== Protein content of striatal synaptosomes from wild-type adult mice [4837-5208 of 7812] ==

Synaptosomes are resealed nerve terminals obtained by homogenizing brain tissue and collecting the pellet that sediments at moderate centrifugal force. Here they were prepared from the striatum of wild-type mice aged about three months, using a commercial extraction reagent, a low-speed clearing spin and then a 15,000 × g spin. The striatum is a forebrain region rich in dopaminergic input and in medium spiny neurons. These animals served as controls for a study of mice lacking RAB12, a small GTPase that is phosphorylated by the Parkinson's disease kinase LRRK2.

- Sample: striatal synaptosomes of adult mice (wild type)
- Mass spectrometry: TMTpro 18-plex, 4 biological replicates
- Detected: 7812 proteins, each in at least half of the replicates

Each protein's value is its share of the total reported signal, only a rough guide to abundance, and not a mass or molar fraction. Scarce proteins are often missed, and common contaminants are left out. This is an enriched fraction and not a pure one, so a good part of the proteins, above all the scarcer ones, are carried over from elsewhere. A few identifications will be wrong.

- Pdcl3, Phosducin-like protein 3 [7.7 ppm]
- Miga2, Mitoguardin 2 [7.7 ppm]
- Nup54, Nuclear pore complex protein Nup54 [7.7 ppm]
- Sfxn4, Sideroflexin-4 [7.7 ppm]
- Pcdh19, Protocadherin-19 [7.7 ppm]
- Rfk, Riboflavin kinase [7.7 ppm]
- Fntb, Protein farnesyltransferase subunit beta [7.7 ppm]
- Arhgap12, Rho GTPase-activating protein 12 [7.7 ppm]
- Kcnt2, Potassium channel subfamily T member 2 [7.7 ppm]
- Agpat1, 1-acyl-sn-glycerol-3-phosphate acyltransferase alpha [7.7 ppm]
- Ubp1, Upstream-binding protein 1 [7.7 ppm]
- Ppip5k1, Inositol hexakisphosphate and diphosphoinositol-pentakisphosphate kinase 1 [7.7 ppm]
- Tex264, Testis-expressed protein 264 homolog [7.7 ppm]
- Scaper, S phase cyclin A-associated protein in the ER [7.7 ppm]
- Cnn1, Calponin-1 [7.7 ppm]
- Slc35d3, Solute carrier family 35 member D3 [7.7 ppm]
- Kctd4, BTB/POZ domain-containing protein KCTD4 [7.7 ppm]
- Cnot7, CCR4-NOT transcription complex subunit 7 [7.7 ppm]
- Shb, SH2 domain-containing adapter protein B [7.7 ppm]
- Mars2, Methionine--tRNA ligase, mitochondrial [7.7 ppm]
- Bag4, BAG family molecular chaperone regulator 4 [7.6 ppm]
- Kcnip1, A-type potassium channel modulatory protein KCNIP1 [7.6 ppm]
- Wwox, WW domain-containing oxidoreductase [7.6 ppm]
- Sat2, Thialysine N-epsilon-acetyltransferase [7.6 ppm]
- Dock5, Dedicator of cytokinesis protein 5 [7.6 ppm]
- Tmem70, Transmembrane protein 70, mitochondrial [7.6 ppm]
- Nsg1, Neuronal vesicle trafficking-associated protein 1 [7.6 ppm]
- Tbc1d23, TBC1 domain family member 23 [7.6 ppm]
- 4932438A13Rik, RIKEN cDNA 4932438A13 gene [7.6 ppm]
- Xrn1, 5'-3' exoribonuclease 1 [7.6 ppm]
- Gm45062, Predicted gene 45062 [7.6 ppm]
- Fam98a, Protein FAM98A [7.6 ppm]
- Ttc3, E3 ubiquitin-protein ligase TTC3 [7.6 ppm]
- Mylk2, Myosin light chain kinase 2, skeletal/cardiac muscle [7.6 ppm]
- Cntnap3, Contactin-associated protein-like 3 [7.6 ppm]
- Tmem68, DGAT1/2-independent enzyme synthesizing storage lipids [7.6 ppm]
- Tbc1d10a, TBC1 domain family member 10A [7.6 ppm]
- Smarca1, SWI/SNF-related matrix-associated actin-dependent regulator of chromatin subfamily A member 1 [7.6 ppm]
- Mrtfa, Myocardin-related transcription factor A [7.6 ppm]
- Tmtc3, Protein O-mannosyl-transferase TMTC3 [7.5 ppm]
- Ttc39b, Tetratricopeptide repeat protein 39B [7.5 ppm]
- Smad2, Mothers against decapentaplegic homolog 2 [7.5 ppm]
- Pde11a, Dual 3',5'-cyclic-AMP and -GMP phosphodiesterase 11A [7.5 ppm]
- Ppox, Protoporphyrinogen oxidase [7.5 ppm]
- Chga, Chromogranin-A [7.5 ppm]
- Rgs3, Regulator of G-protein signaling 3 [7.5 ppm]
- Smarca4, SWI/SNF-related matrix-associated actin-dependent regulator of chromatin subfamily A member 4 [7.5 ppm]
- Cdk5r2, Cyclin-dependent kinase 5 activator 2 [7.5 ppm]
- Cstf2t, Cleavage stimulation factor subunit 2 tau variant [7.5 ppm]
- Chd4, Chromodomain-helicase-DNA-binding protein 4 [7.5 ppm]
- Msi2, RNA-binding protein Musashi homolog 2 [7.5 ppm]
- Coq7, NADPH-dependent 3-demethoxyubiquinone 3-hydroxylase, mitochondrial [7.5 ppm]
- 1810009N02Rik, Uncharacterized protein [7.5 ppm]
- Sec23b, Protein transport protein Sec23B [7.5 ppm]
- Podxl, Podocalyxin [7.5 ppm]
- Mical2, [F-actin]-monooxygenase MICAL2 [7.5 ppm]
- Fam241b, Protein FAM241B [7.5 ppm]
- Cert1, Ceramide transfer protein [7.5 ppm]
- Srrm2, Serine/arginine repetitive matrix protein 2 [7.5 ppm]
- Fxn, Frataxin, mitochondrial [7.5 ppm]
- Ubap1, Ubiquitin-associated protein 1 [7.5 ppm]
- Dhrs13, Dehydrogenase/reductase SDR family member 13 [7.5 ppm]
- Ccar2, Cell cycle and apoptosis regulator protein 2 [7.5 ppm]
- CNR, Cadherin-related neuronal receptor [7.5 ppm]
- Lyplal1, Lysophospholipase-like protein 1 [7.5 ppm]
- Slc10a4, Sodium/bile acid cotransporter 4 [7.5 ppm]
- Snrnp200, U5 small nuclear ribonucleoprotein 200 kDa helicase [7.5 ppm]
- Map3k15, Mitogen-activated protein kinase kinase kinase 15 [7.5 ppm]
- Rims3, Regulating synaptic membrane exocytosis protein 3 [7.5 ppm]
- Aars2, Alanine--tRNA ligase, mitochondrial [7.5 ppm]
- Depdc5, GATOR1 complex protein DEPDC5 [7.5 ppm]
- Gns, N-acetylglucosamine-6-sulfatase [7.4 ppm]
- Trim24, Transcription intermediary factor 1-alpha [7.4 ppm]
- Scpep1, Retinoid-inducible serine carboxypeptidase [7.4 ppm]
- Klc3, Kinesin light chain 3 [7.4 ppm]
- Egfr, Epidermal growth factor receptor [7.4 ppm]
- Patj, InaD-like protein [7.4 ppm]
- Pcdha4, Protocadherin alpha-4 [7.4 ppm]
- Iqgap1, Ras GTPase-activating-like protein IQGAP1 [7.4 ppm]
- Saraf, Store-operated calcium entry-associated regulatory factor [7.4 ppm]
- Grid2, Glutamate receptor ionotropic, delta-2 [7.4 ppm]
- Rbfox1, RNA binding protein fox-1 homolog 1 [7.4 ppm]
- Rasd2, GTP-binding protein Rhes [7.4 ppm]
- Ppp1r1a, Protein phosphatase 1 regulatory subunit 1A [7.4 ppm]
- Fastkd2, FAST kinase domain-containing protein 2, mitochondrial [7.4 ppm]
- Tia1, Cytotoxic granule associated RNA binding protein TIA1 [7.4 ppm]
- Ubac1, Ubiquitin-associated domain-containing protein 1 [7.4 ppm]
- Abl1, Tyrosine-protein kinase ABL1 [7.4 ppm]
- Eif2b2, Translation initiation factor eIF2B subunit beta [7.4 ppm]
- Psph, Phosphoserine phosphatase [7.4 ppm]
- Macrod1, ADP-ribose glycohydrolase MACROD1 [7.4 ppm]
- Cerk, Ceramide kinase [7.4 ppm]
- Slc37a4, Solute carrier family 37 (glucose-6-phosphate transporter), member 4 [7.4 ppm]
- Frmd4a, FERM domain-containing protein 4A [7.4 ppm]
- Parva, Alpha-parvin [7.4 ppm]
- Cfap36, Cilia- and flagella-associated protein 36 [7.3 ppm]
- Wdr17, WD repeat domain 17 [7.3 ppm]
- Fam20b, Glycosaminoglycan xylosylkinase [7.3 ppm]
- Ptk7, Inactive tyrosine-protein kinase 7 [7.3 ppm]
- Bbs5, BBSome complex member BBS5 [7.3 ppm]
- Penk, Proenkephalin-A [7.3 ppm]
- Spg21, Maspardin [7.3 ppm]
- Ptrhd1, Putative peptidyl-tRNA hydrolase PTRHD1 [7.3 ppm]
- Lyrm1, LYR motif-containing protein 1 [7.3 ppm]
- Nqo2, Ribosyldihydronicotinamide dehydrogenase [quinone] [7.3 ppm]
- Erg28, Ergosterol biosynthetic protein 28 homolog [7.3 ppm]
- Ampd1, AMP deaminase 1 [7.3 ppm]
- Ube2g1, Ubiquitin-conjugating enzyme E2 G1 [7.3 ppm]
- Nrbp1, Nuclear receptor-binding protein [7.3 ppm]
- Ilf3, Interleukin enhancer-binding factor 3 [7.3 ppm]
- Ncoa1, Nuclear receptor coactivator 1 [7.3 ppm]
- Rabggtb, Geranylgeranyl transferase type-2 subunit beta [7.3 ppm]
- Snrpd3, Small nuclear ribonucleoprotein Sm D3 [7.3 ppm]
- Slc38a2, Sodium-coupled neutral amino acid symporter 2 [7.3 ppm]
- Pik3ca, Phosphatidylinositol 4,5-bisphosphate 3-kinase catalytic subunit alpha isoform [7.3 ppm]
- Neto2, Neuropilin and tolloid-like protein 2 [7.3 ppm]
- Galns, N-acetylgalactosamine-6-sulfatase [7.3 ppm]
- Man2a2, Alpha-mannosidase 2x [7.3 ppm]
- Nipal3, NIPA-like protein 3 [7.3 ppm]
- Bok, Bcl-2-related ovarian killer protein [7.3 ppm]
- Unc5c, Netrin receptor UNC5C [7.3 ppm]
- Tra2b, Transformer-2 protein homolog beta [7.2 ppm]
- Dab1, Disabled homolog 1 [7.2 ppm]
- Csf1r, Macrophage colony-stimulating factor 1 receptor [7.2 ppm]
- Dut, Deoxyuridine 5'-triphosphate nucleotidohydrolase [7.2 ppm]
- Tcf25, Ribosome quality control complex subunit TCF25 [7.2 ppm]
- Ano8, Anoctamin-8 [7.2 ppm]
- Arap2, Arf-GAP with Rho-GAP domain, ANK repeat and PH domain-containing protein 2 [7.2 ppm]
- Arl2, ADP-ribosylation factor-like protein 2 [7.2 ppm]
- Dhx36, ATP-dependent DNA/RNA helicase DHX36 [7.2 ppm]
- Rbm14, RNA-binding protein 14 [7.2 ppm]
- Dnajc10, DnaJ homolog subfamily C member 10 [7.2 ppm]
- Klhl24, Kelch-like protein 24 [7.2 ppm]
- Lrfn1, Leucine-rich repeat and fibronectin type III domain-containing protein 1 [7.2 ppm]
- 2610005L07Rik, Cadherin domain-containing protein [7.2 ppm]
- Lima1, LIM domain and actin-binding protein 1 [7.2 ppm]
- Snrnp70, U1 small nuclear ribonucleoprotein 70 kDa [7.2 ppm]
- Rcan2, Calcipressin-2 [7.2 ppm]
- Zswim8, Zinc finger SWIM domain-containing protein 8 [7.2 ppm]
- Pcdha12, Protocadherin alpha 12 [7.2 ppm]
- Tab3, TGF-beta-activated kinase 1 and MAP3K7-binding protein 3 [7.2 ppm]
- Arc, Activity-regulated cytoskeleton-associated protein [7.2 ppm]
- Tubgcp6, Gamma-tubulin complex component 6 [7.2 ppm]
- Yju2, Splicing factor YJU2 [7.2 ppm]
- Snx13, Sorting nexin-13 [7.2 ppm]
- Slc18a3, Vesicular acetylcholine transporter [7.2 ppm]
- Galc, Galactocerebrosidase [7.2 ppm]
- Ccdc92, Coiled-coil domain-containing protein 92 [7.2 ppm]
- Acbd6, Acyl-CoA-binding domain-containing protein 6 [7.2 ppm]
- Eml5, Echinoderm microtubule-associated protein-like 5 [7.2 ppm]
- Stk4, Serine/threonine-protein kinase 4 [7.1 ppm]
- Dhx57, Putative ATP-dependent RNA helicase DHX57 [7.1 ppm]
- Dnal1, Dynein axonemal light chain 1 [7.1 ppm]
- Ddx20, Probable ATP-dependent RNA helicase DDX20 [7.1 ppm]
- Stau2, Double-stranded RNA-binding protein Staufen homolog 2 [7.1 ppm]
- Nup93, Nuclear pore complex protein Nup93 [7.1 ppm]
- Fbxo22, F-box only protein 22 [7.1 ppm]
- Nudt19, Acyl-coenzyme A diphosphatase NUDT19 [7.1 ppm]
- Fgd6, FYVE, RhoGEF and PH domain-containing protein 6 [7.1 ppm]
- Spata2, Spermatogenesis-associated protein 2 [7.1 ppm]
- Kiaa0319l, Dyslexia-associated protein KIAA0319-like protein [7.1 ppm]
- Snx7, Sorting nexin-7 [7.1 ppm]
- Alg11, GDP-Man:Man(3)GlcNAc(2)-PP-Dol alpha-1,2-mannosyltransferase [7.1 ppm]
- Tpst1, Protein-tyrosine sulfotransferase 1 [7.1 ppm]
- Smad3, Mothers against decapentaplegic homolog 3 [7.1 ppm]
- Slc25a29, Mitochondrial basic amino acids transporter [7.1 ppm]
- Mrpl22, Large ribosomal subunit protein uL22m [7.1 ppm]
- Extl3, Exostosin-like 3 [7.1 ppm]
- Eif2b3, Eukaryotic translation initiation factor 2B, subunit 3 [7.1 ppm]
- Mtrex, Exosome RNA helicase MTR4 [7.1 ppm]
- Rtn4rl1, Reticulon-4 receptor-like 1 [7.1 ppm]
- Aamp, Angio-associated migratory protein [7.1 ppm]
- Eml6, Echinoderm microtubule-associated protein-like 6 [7.1 ppm]
- Mmp17, Matrix metalloproteinase-17 [7.1 ppm]
- Rpl32, Large ribosomal subunit protein eL32 [7.1 ppm]
- Pla2g15, Lysosomal phospholipase A and acyltransferase [7 ppm]
- Efnb2, Ephrin-B2 [7 ppm]
- Slc15a2, Solute carrier family 15 member 2 [7 ppm]
- Agrn, Agrin [7 ppm]
- Gpld1, Glycosyl-phosphatidylinositol-specific phospholipase D [7 ppm]
- Tmem245, Transmembrane protein 245 [7 ppm]
- Srp14, Signal recognition particle 14 kDa protein [7 ppm]
- Rpl22l1, Ribosomal protein eL22-like 1 [7 ppm]
- Alyref, THO complex subunit 4 [7 ppm]
- Sema6a, Semaphorin-6A [7 ppm]
- Peak1, Inactive tyrosine-protein kinase PEAK1 [7 ppm]
- Q8K207, Uncharacterized protein C1orf21 homolog [7 ppm]
- Tph2, Tryptophan 5-hydroxylase 2 [7 ppm]
- Snrpd2, Small nuclear ribonucleoprotein Sm D2 [7 ppm]
- Selenoo, Protein adenylyltransferase SelO, mitochondrial [7 ppm]
- Rnf167, E3 ubiquitin-protein ligase RNF167 [7 ppm]
- Spon1, Spondin-1 [7 ppm]
- Cttnbp2nl, CTTNBP2 N-terminal-like protein [7 ppm]
- Mib2, E3 ubiquitin-protein ligase MIB2 [7 ppm]
- Ubtd1, Ubiquitin domain-containing protein 1 [7 ppm]
- Rab26, Ras-related protein Rab-26 [7 ppm]
- Psmd10, 26S proteasome non-ATPase regulatory subunit 10 [7 ppm]
- Rabep2, Rab GTPase-binding effector protein 2 [7 ppm]
- Dvl3, Segment polarity protein dishevelled homolog DVL-3 [7 ppm]
- Anp32e, Acidic leucine-rich nuclear phosphoprotein 32 family member E [7 ppm]
- Marchf8, E3 ubiquitin-protein ligase MARCHF8 [7 ppm]
- Gprasp2, G-protein coupled receptor-associated sorting protein 2 [7 ppm]
- Hook1, Protein Hook homolog 1 [7 ppm]
- Ankrd34b, Ankyrin repeat domain-containing protein 34B [7 ppm]
- Ppm1l, Protein phosphatase 1L [7 ppm]
- Wipi1, WD repeat domain phosphoinositide-interacting protein 1 [7 ppm]
- Osbpl11, Oxysterol-binding protein-related protein 11 [7 ppm]
- Lsm2, U6 snRNA-associated Sm-like protein LSm2 [7 ppm]
- Vstm2l, V-set and transmembrane domain-containing protein 2-like protein [7 ppm]
- Rapgef3, Rap guanine nucleotide exchange factor 3 [7 ppm]
- Sdr39u1, Epimerase family protein SDR39U1 [7 ppm]
- Ccdc88c, Protein Daple [7 ppm]
- Mtpap, Poly(A) RNA polymerase, mitochondrial [7 ppm]
- Rtn4rl2, Reticulon-4 receptor-like 2 [7 ppm]
- Decr2, Peroxisomal 2,4-dienoyl-CoA reductase [(3E)-enoyl-CoA-producing] [7 ppm]
- Dvl1, Segment polarity protein dishevelled homolog DVL-1 [7 ppm]
- Adhfe1, Hydroxyacid-oxoacid transhydrogenase, mitochondrial [7 ppm]
- Pomk, Protein O-mannose kinase [7 ppm]
- Pcdha11, Cadherin domain-containing protein [7 ppm]
- Wdr91, WD repeat-containing protein 91 [7 ppm]
- Pnck, Calcium/calmodulin-dependent protein kinase type 1B [7 ppm]
- Cd2ap, CD2-associated protein [6.9 ppm]
- Gch1, GTP cyclohydrolase 1 [6.9 ppm]
- Hdac2, Histone deacetylase 2 [6.9 ppm]
- Phka1, Phosphorylase b kinase regulatory subunit alpha, skeletal muscle isoform [6.9 ppm]
- Ubtd2, Ubiquitin domain-containing protein 2 [6.9 ppm]
- Carmil1, F-actin-uncapping protein LRRC16A [6.9 ppm]
- Hdhd5, Haloacid dehalogenase-like hydrolase domain-containing 5 [6.9 ppm]
- Mgst1, Microsomal glutathione S-transferase 1 [6.9 ppm]
- Mindy1, Ubiquitin carboxyl-terminal hydrolase MINDY-1 [6.9 ppm]
- Sec24a, Protein transport protein Sec24A [6.9 ppm]
- Hexa, Beta-hexosaminidase subunit alpha [6.9 ppm]
- Sf3b2, Splicing factor 3B subunit 2 [6.9 ppm]
- Slc11a2, Natural resistance-associated macrophage protein 2 [6.9 ppm]
- Mmaa, Methylmalonic aciduria type A homolog, mitochondrial [6.9 ppm]
- Rabac1, Prenylated Rab acceptor protein 1 [6.9 ppm]
- Mpdu1, Mannose-P-dolichol utilization defect 1 protein [6.9 ppm]
- Sh2d3c, SH2 domain-containing protein 3C [6.9 ppm]
- Entpd3, Ectonucleoside triphosphate diphosphohydrolase 3 [6.9 ppm]
- Ube2g2, Ubiquitin-conjugating enzyme E2 G2 [6.9 ppm]
- Sos2, Son of sevenless homolog 2 [6.9 ppm]
- Pcdhga8, MKIAA0327 protein [6.9 ppm]
- Smarca5, SWI/SNF-related matrix-associated actin-dependent regulator of chromatin subfamily A member 5 [6.9 ppm]
- Ldah, Lipid droplet-associated hydrolase [6.9 ppm]
- Armh3, Armadillo-like helical domain-containing protein 3 [6.9 ppm]
- Sephs1, Selenide, water dikinase 1 [6.9 ppm]
- Chrm3, Muscarinic acetylcholine receptor M3 [6.9 ppm]
- Mrpl19, Large ribosomal subunit protein bL19m [6.9 ppm]
- Hace1, E3 ubiquitin-protein ligase HACE1 [6.9 ppm]
- Metap1, Methionine aminopeptidase 1 [6.9 ppm]
- Sf1, Splicing factor 1 [6.9 ppm]
- Paox, Peroxisomal N(1)-acetyl-spermine/spermidine oxidase [6.9 ppm]
- Tusc2, Tumor suppressor candidate 2 [6.9 ppm]
- Mast4, Microtubule-associated serine/threonine-protein kinase 4 [6.9 ppm]
- Safb, Scaffold attachment factor B1 [6.8 ppm]
- Igf1r, Insulin-like growth factor 1 receptor [6.8 ppm]
- Pelo, Protein pelota homolog [6.8 ppm]
- Ttc38, Tetratricopeptide repeat protein 38 [6.8 ppm]
- Strada, STE20-related kinase adapter protein alpha [6.8 ppm]
- Zmat2, Zinc finger matrin-type protein 2 [6.8 ppm]
- Smad4, Mothers against decapentaplegic homolog 4 [6.8 ppm]
- Sytl5, Synaptotagmin-like protein 5 [6.8 ppm]
- Cops7b, COP9 signalosome complex subunit 7b [6.8 ppm]
- Ptprg, Receptor-type tyrosine-protein phosphatase gamma [6.8 ppm]
- Pmfbp1, Polyamine-modulated factor 1-binding protein 1 [6.8 ppm]
- Fez1, Fasciculation and elongation protein zeta-1 [6.8 ppm]
- Amdhd2, N-acetylglucosamine-6-phosphate deacetylase [6.8 ppm]
- Gbf1, Golgi-specific brefeldin A-resistance guanine nucleotide exchange factor 1 [6.8 ppm]
- Gfod2, Glucose-fructose oxidoreductase domain-containing protein 2 [6.8 ppm]
- Coasy, Bifunctional coenzyme A synthase [6.8 ppm]
- Pcdhga7, Protocadherin gamma A7 [6.8 ppm]
- Ankrd46, Ankyrin repeat domain-containing protein 46 [6.8 ppm]
- Srsf2, Serine/arginine-rich splicing factor 2 [6.8 ppm]
- Casp3, Caspase-3 [6.8 ppm]
- Tns1, Tensin 1 [6.8 ppm]
- Itgb5, Integrin beta-5 [6.8 ppm]
- Rhbdd2, Rhomboid domain-containing protein 2 [6.8 ppm]
- Srsf7, Serine/arginine-rich splicing factor 7 [6.8 ppm]
- Arsg, Arylsulfatase G [6.8 ppm]
- Phc2, Polyhomeotic-like protein 2 [6.8 ppm]
- Ros1, Proto-oncogene tyrosine-protein kinase ROS [6.7 ppm]
- Josd2, Josephin-2 [6.7 ppm]
- Stau1, Double-stranded RNA-binding protein Staufen homolog 1 [6.7 ppm]
- Ca11, Carbonic anhydrase-related protein 11 [6.7 ppm]
- Large1, Xylosyl- and glucuronyltransferase LARGE1 [6.7 ppm]
- Grik1, Uncharacterized protein [6.7 ppm]
- Vezt, Vezatin [6.7 ppm]
- Antxr1, Anthrax toxin receptor 1 [6.7 ppm]
- Serpini1, Neuroserpin [6.7 ppm]
- Nufip2, FMR1-interacting protein NUFIP2 [6.7 ppm]
- 1500009L16Rik, RIKEN cDNA 1500009L16 gene [6.7 ppm]
- Gm2a, Ganglioside GM2 activator [6.7 ppm]
- Wars2, Tryptophan--tRNA ligase, mitochondrial [6.7 ppm]
- Mtcl2, Microtubule cross-linking factor 2 [6.7 ppm]
- Tmub1, Transmembrane and ubiquitin-like domain-containing protein 1 [6.7 ppm]
- Rps6ka6, Ribosomal protein S6 kinase alpha-6 [6.7 ppm]
- Phka2, Phosphorylase b kinase regulatory subunit alpha, liver isoform [6.7 ppm]
- Stx18, Syntaxin-18 [6.7 ppm]
- Tbl2, Transducin beta-like protein 2 [6.7 ppm]
- Frmd8, FERM domain-containing protein 8 [6.7 ppm]
- Acot8, Acyl-coenzyme A thioesterase 8 [6.7 ppm]
- Cdc42bpg, Serine/threonine-protein kinase MRCK gamma [6.7 ppm]
- Lrig1, Leucine-rich repeats and immunoglobulin-like domains protein 1 [6.7 ppm]
- Kcnt1, Potassium channel subfamily T member 1 [6.7 ppm]
- Mtmr12, Myotubularin-related protein 12 [6.7 ppm]
- Emc4, ER membrane protein complex subunit 4 [6.6 ppm]
- Mrpl49, Large ribosomal subunit protein mL49 [6.6 ppm]
- Abcc8, ATP-binding cassette, sub-family C (CFTR/MRP), member 8 [6.6 ppm]
- Slc22a4, Solute carrier family 22 member 4 [6.6 ppm]
- Cxadr, Coxsackievirus and adenovirus receptor homolog [6.6 ppm]
- Hbs1l, HBS1-like protein [6.6 ppm]
- Rtn4r, Reticulon-4 receptor [6.6 ppm]
- Arhgef1, Rho guanine nucleotide exchange factor 1 [6.6 ppm]
- Mkrn2, E3 ubiquitin-protein ligase makorin-2 [6.6 ppm]
- Cep250, Centrosome-associated protein CEP250 [6.6 ppm]
- Lzts2, Leucine zipper putative tumor suppressor 2 [6.6 ppm]
- Shoc2, Leucine-rich repeat protein SHOC-2 [6.6 ppm]
- Sorcs3, VPS10 domain-containing receptor SorCS3 [6.6 ppm]
- Cbln4, Cerebellin-4 [6.6 ppm]
- Abcc1, Multidrug resistance-associated protein 1 [6.6 ppm]
- Sfswap, Splicing factor, suppressor of white-apricot homolog [6.6 ppm]
- Dgkd, Diacylglycerol kinase delta [6.6 ppm]
- Hmbs, Porphobilinogen deaminase [6.6 ppm]
- Pex3, Peroxisomal biogenesis factor 3 [6.6 ppm]
- Slc30a7, Zinc transporter 7 [6.6 ppm]
- Borcs5, BLOC-1-related complex subunit 5 [6.6 ppm]
- Hcls1, Hematopoietic lineage cell-specific protein [6.6 ppm]
- Plekhb1, Pleckstrin homology domain-containing family B member 1 [6.6 ppm]
- Mtmr3, Phosphatidylinositol-3,5-bisphosphate 3-phosphatase MTMR3 [6.6 ppm]
- Clec12a, C-type lectin domain family 12 member A [6.6 ppm]
- Slc25a16, Solute carrier family 25 member 16 [6.6 ppm]
- Cnot9, CCR4-NOT transcription complex subunit 9 [6.6 ppm]
- Rhbdf1, Inactive rhomboid protein 1 [6.6 ppm]
- Tnfaip6, Tumor necrosis factor-inducible gene 6 protein [6.6 ppm]
- Fkbp5, Peptidyl-prolyl cis-trans isomerase FKBP5 [6.6 ppm]
- Atg12, Ubiquitin-like protein ATG12 [6.6 ppm]
- Wrnip1, ATPase WRNIP1 [6.6 ppm]
- Enpp1, Ectonucleotide pyrophosphatase/phosphodiesterase family member 1 [6.6 ppm]
- Plxdc1, Plexin domain-containing protein 1 [6.6 ppm]
- Grsf1, G-rich sequence factor 1 [6.6 ppm]
- Pdcl, Phosducin-like protein [6.6 ppm]
- Fig4, Polyphosphoinositide phosphatase [6.6 ppm]
- Itga3, Integrin alpha-3 [6.6 ppm]
- Nrsn1, Neurensin-1 [6.5 ppm]
- Plpp6, Polyisoprenoid diphosphate/phosphate phosphohydrolase PLPP6 [6.5 ppm]
- Fanci, Fanconi anemia group I protein homolog [6.5 ppm]
- Amigo1, Amphoterin-induced protein 1 [6.5 ppm]
- Tacr1, Substance-P receptor [6.5 ppm]
- Nrip2, Nuclear receptor-interacting protein 2 [6.5 ppm]
- Srd5a3, Polyprenal reductase [6.5 ppm]
- Gm44596, Predicted gene 44596 [6.5 ppm]
- Clptm1l, Lipid scramblase CLPTM1L [6.5 ppm]
- Snx15, Sorting nexin-15 [6.5 ppm]
- Edc3, Enhancer of mRNA-decapping protein 3 [6.5 ppm]
- Lims2, LIM and senescent cell antigen-like-containing domain protein 2 [6.5 ppm]
- Cdh9, Cadherin-9 [6.5 ppm]
- Hspb1, Heat shock protein beta-1 [6.5 ppm]
- Naa35, N-alpha-acetyltransferase 35, NatC auxiliary subunit [6.5 ppm]
- Cog7, Conserved oligomeric Golgi complex subunit 7 [6.5 ppm]
- Spcs3, Signal peptidase complex subunit 3 [6.5 ppm]
- Ptpn2, Tyrosine-protein phosphatase non-receptor type 2 [6.5 ppm]
- Srrt, Serrate RNA effector molecule homolog [6.5 ppm]
- Trmt10c, tRNA methyltransferase 10 homolog C [6.5 ppm]
- Vasp, Vasodilator-stimulated phosphoprotein [6.5 ppm]
- Nup205, MKIAA0225 protein [6.5 ppm]
- Nmnat3, Nicotinamide/nicotinic acid mononucleotide adenylyltransferase 3 [6.5 ppm]
- Fyco1, FYVE and coiled-coil domain-containing protein 1 [6.5 ppm]
- Sco2, Protein SCO2 homolog, mitochondrial [6.5 ppm]
- Gfpt1, Glutamine--fructose-6-phosphate aminotransferase [isomerizing] 1 [6.5 ppm]
- Polr2m, DNA-directed RNA polymerase II subunit GRINL1A [6.5 ppm]
- Pym1, Partner of Y14 and mago [6.5 ppm]
- Cpped1, Serine/threonine-protein phosphatase CPPED1 [6.5 ppm]